# PE 38:2

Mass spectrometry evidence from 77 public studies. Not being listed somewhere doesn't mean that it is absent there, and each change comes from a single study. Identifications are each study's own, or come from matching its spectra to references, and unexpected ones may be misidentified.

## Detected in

- blood plasma (Homo sapiens) [10 studies]
- liver (Mus musculus) [7 studies]
- blood plasma (Mus musculus) [4 studies]
- blood serum (Homo sapiens) [3 studies]
- skeletal muscle (Mus musculus) [3 studies]
- retina (Mus musculus) [3 studies]
- sciatic nerve (Mus musculus) [3 studies]
- cerebral cortex (Mus musculus) [3 studies]
- blood serum (Mus musculus) [3 studies]
- head (Drosophila melanogaster) [2 studies]
- Huh-7 Lok cells (Homo sapiens) [2 studies]
- kidney (Mus musculus) [2 studies]
- cecal contents (Mus musculus) [2 studies]
- right ventricle (Ovis aries) [2 studies]
- eggs (Aedes albopictus) [1 study]
- bulb (Allium sativum) [1 study]
- duodenum (Canis lupus familiaris) [1 study]
- ileum (Canis lupus familiaris) [1 study]
- fruit (Fragaria x ananassa) [1 study]
- whole body (Haemonchus contortus) [1 study]
- MDA-MB-468 cells (Homo sapiens) [1 study]
- Huh7 cells (Homo sapiens) [1 study]
- GSC 8-11 cells (Homo sapiens) [1 study]
- pancreatic cyst fluid (Homo sapiens) [1 study]
- skeletal muscle (Homo sapiens) [1 study]
- muscle (Homo sapiens) [1 study]
- K562 cells (Homo sapiens) [1 study]
- BT-549 cells (Homo sapiens) [1 study]
- liver (Homo sapiens) [1 study]
- prostate (Homo sapiens) [1 study]
- 22Rv1 cells (Homo sapiens) [1 study]
- BE(1)N cells (Homo sapiens) [1 study]
- BE(2) cells (Homo sapiens) [1 study]
- CHLA-122 cells (Homo sapiens) [1 study]
- CHLA-136 cells (Homo sapiens) [1 study]
- CHLA-15 cells (Homo sapiens) [1 study]
- CHLA-20 cells (Homo sapiens) [1 study]
- COG-N-145 cells (Homo sapiens) [1 study]
- hepatocytes (Homo sapiens) [1 study]
- HCT116 cells (Homo sapiens) [1 study]
- umbilical cord blood plasma (Homo sapiens) [1 study]
- cord blood plasma (Homo sapiens) [1 study]
- feces (Homo sapiens) [1 study]
- brain organoids (Homo sapiens) [1 study]
- HEK293T cells (Homo sapiens) [1 study]
- thyroid (Homo sapiens) [1 study]
- frontal cortex (Homo sapiens) [1 study]
- A549 cells (Homo sapiens) [1 study]
- leaf (Lactuca sativa) [1 study]
- fruit (Malus domestica) [1 study]
- adrenal gland (Mus musculus) [1 study]
- brown adipose tissue (Mus musculus) [1 study]
- small intestine (Mus musculus) [1 study]
- white adipose tissue (Mus musculus) [1 study]
- dorsal root ganglion (Mus musculus) [1 study]
- epididymal adipose tissue (Mus musculus) [1 study]
- cecum (Mus musculus) [1 study]
- cecum (Mus musculus with Bacteroides thetaiotaomicron) [1 study]
- RAW264.7 cells (Mus musculus) [1 study]
- basal ganglia (Mus musculus) [1 study]
- cerebellum (Mus musculus) [1 study]
- hippocampus (Mus musculus) [1 study]
- hypothalamus (Mus musculus) [1 study]
- medulla (Mus musculus) [1 study]
- midbrain (Mus musculus) [1 study]
- olfactory bulb (Mus musculus) [1 study]
- pons (Mus musculus) [1 study]
- thalamus (Mus musculus) [1 study]
- entorhinal cortex (Mus musculus) [1 study]
- primary visual cortex (Mus musculus) [1 study]
- cortical neurons (Mus musculus) [1 study]
- CH12 cells (Mus musculus) [1 study]
- blood serum (Mus musculus with Toxoplasma gondii) [1 study]
- heart (Mus musculus) [1 study]
- brain (Mus musculus) [1 study]
- spinal cord (Mus musculus) [1 study]
- lung (Mus musculus) [1 study]
- mPDAC1 cells (Mus musculus) [1 study]
- pancreatic cancer cells (Mus musculus) [1 study]
- CD4+ T cells (Mus musculus) [1 study]
- portal vein plasma (Mus musculus) [1 study]
- leaf (Ocimum basilicum) [1 study]
- blood plasma (Rattus norvegicus) [1 study]
- supraspinatus muscle (Rattus norvegicus) [1 study]
- distal colon (Rattus norvegicus) [1 study]
- colon (Rattus norvegicus) [1 study]
- intestinal neoplasm (Rattus norvegicus) [1 study]
- cultured cells (Trypanosoma brucei brucei) [1 study]

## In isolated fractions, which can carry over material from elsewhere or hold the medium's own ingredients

- corpus luteum, lipid droplets (Bos taurus) [1 study]
- frontal cortex, extracellular vesicles (Homo sapiens) [1 study]
- RAW264.7 cells, dense microsomes (Mus musculus) [1 study]
- RAW264.7 cells, mitochondria (Mus musculus) [1 study]
- RAW264.7 cells, nucleus (Mus musculus) [1 study]
- RAW264.7 cells, plasma membrane (Mus musculus) [1 study]
- skeletal muscle, mitochondria (Mus musculus) [1 study]
- gastrocnemius muscle, mitochondria (Rattus norvegicus) [1 study]

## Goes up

- after meal vs before meal, high-fat diet — blood plasma of rats fed a high-fat diet — 2.8x (n=10)
- PTEN and TP53 knockout vs wild type, both 1 month old — human iPSC-derived brain organoids — 2x (n=5)
- high-fat diet for offspring vs control diet, mothers on control diet — liver of adult male C57BL/6 mice — 1.9x (n=5)
- lipid-depleted vs lipid-replete serum, in RPMI — KrasG12D; Trp53-null mouse pancreatic ductal adenocarcinoma cells (mPDAC1) cultured in RPMI-1640 — 2.6x (n=3)
- lipid-depleted vs lipid-replete serum, in TIFM — KrasG12D; Trp53-null mouse pancreatic ductal adenocarcinoma cells (mPDAC1) cultured in TIFM — 2.4x (n=3)

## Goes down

- vegan diet vs omnivore diet, day 5 — blood plasma of healthy adult volunteers — 1.5x (n=9)
- high-fat diet vs chow diet, both with plain water — serum of adult male C57BL/6 mice — 1.7x (n=11)
- Cre-positive (Myrf loss) vs Cre-negative, 6 weeks after tamoxifen — brain of Plp1-iCKO-Myrf mice — 2.6x (n=3)
- Cre-positive (Myrf loss) vs Cre-negative, 12 weeks after tamoxifen — brain of Plp1-iCKO-Myrf mice — 2.9x (n=5)
- Cre-positive (Myrf loss) vs Cre-negative, 18 weeks after tamoxifen — brain of Plp1-iCKO-Myrf mice — 2.4x (n=6)
- Cre-positive (Myrf loss) vs Cre-negative, 24 weeks after tamoxifen — brain of Plp1-iCKO-Myrf mice — 1.8x (n=4)
- metronidazole vs placebo, both on high-fat diet — cecal contents of C57BL/6J mice — 2.2x (n=4)
- vancomycin vs placebo, both on high-fat diet — cecal contents of C57BL/6J mice — 2.6x (n=4)
- LPS (5 h) vs vehicle — liver of pregnant mice at gestational day 17 — 1.5x (n=7)
- alpha-eleostearic acid (50 uM, 24 h) vs vehicle, in TIFM — mouse pancreatic ductal adenocarcinoma mPDAC1 cells cultured in tumor interstitial fluid medium (TIFM) — 1.7x (n=3)
- Cre-positive (Myrf loss) vs Cre-negative, 12 weeks after tamoxifen — spinal cord of Plp1-iCKO-Myrf mice — 11x (n=5)
- Cre-positive (Myrf loss) vs Cre-negative, 18 weeks after tamoxifen — spinal cord of Plp1-iCKO-Myrf mice — 9.4x (n=8)
- Cre-positive (Myrf loss) vs Cre-negative, 24 weeks after tamoxifen — spinal cord of Plp1-iCKO-Myrf mice — 7.3x (n=3)
- 10 days after rotator cuff tear vs before tear — left supraspinatus muscle of rats — 2.2x (n=5)
- 30 days after rotator cuff tear vs before tear — left supraspinatus muscle of rats — 2.2x (n=5)

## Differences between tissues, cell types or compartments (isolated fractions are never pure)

- cord blood vs first trimester maternal plasma — Homo sapiens — 1.8x lower (n=44)